**Plasmodium falciparum Endoplasmic reticulum oxidoreductin, putative (PF3D7_1124000) [Q8IIC3]**

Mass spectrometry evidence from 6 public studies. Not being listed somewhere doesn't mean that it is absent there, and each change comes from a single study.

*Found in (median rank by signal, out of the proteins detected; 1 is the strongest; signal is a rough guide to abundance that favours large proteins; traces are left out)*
- gametocytes; rank 460 of 4300 (1 study)
- stage V gametocytes; rank 820 of 2300 (1 study)
- cultured cells; rank 1500 of 3800 (2 studies, 1500 to 1600)
- asexual blood stage (Plasmodium falciparum with Homo sapiens); rank 2000 of 5900 (1 study)
- cultured cells (Plasmodium falciparum with Homo sapiens); rank 1300 of 2500 (1 study)

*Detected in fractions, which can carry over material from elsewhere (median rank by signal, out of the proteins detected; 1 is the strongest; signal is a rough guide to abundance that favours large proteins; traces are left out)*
- gametocytes, 35-45% sucrose fraction; rank 230 of 1700 (1 study)
- gametocytes, 45-60% sucrose fraction; rank 240 of 1700 (1 study)
- gametocytes, 25-35% sucrose fraction; rank 370 of 1600 (1 study)